C-type LECtin (clec-265), Caenorhabditis elegans

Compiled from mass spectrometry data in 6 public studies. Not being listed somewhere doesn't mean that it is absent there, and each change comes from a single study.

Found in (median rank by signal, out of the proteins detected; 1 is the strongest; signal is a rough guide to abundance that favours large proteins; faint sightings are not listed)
• young adult | rank 2000 of 4900 (1 study)
• whole body | rank 3300 of 4900 (2 studies, 3100 to 3600)

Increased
• whole L1 larvae of Caenorhabditis elegans (wild type N2) | UV-B (60 mJ/cm2, 6 h) vs mock treatment | 4.7x (n=5)
• whole L1 larvae of Caenorhabditis elegans lin-52(n771) mutants | UV-B (60 mJ/cm2, 6 h) vs mock treatment | 4.1x (n=5)
• whole adult C. elegans worms | daf-2(e1370) vs wild type, both at day 15 of adulthood | quantified only in daf-2 day 15 (n=4)
• whole adult Caenorhabditis elegans worms fed E. coli HT115 | tif-1A RNAi vs control RNAi at adult day 12 | quantified only in tif-1A day 12 (n=5)

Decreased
• whole adult Caenorhabditis elegans worms fed E. coli HT115 | ncl-1 RNAi vs control RNAi at adult day 2 | 1.8x (n=5)
• whole adult Caenorhabditis elegans worms fed E. coli HT115 | adult day 12 vs adult day 2, both control RNAi | quantified only in control day 2 (n=5)
• whole 4-day-old adult Caenorhabditis elegans EG1285 unc-47p::GFP GABAergic reporter worms | 200 µg/mL silica nanoparticles vs water mock control | 5.1x (n=6)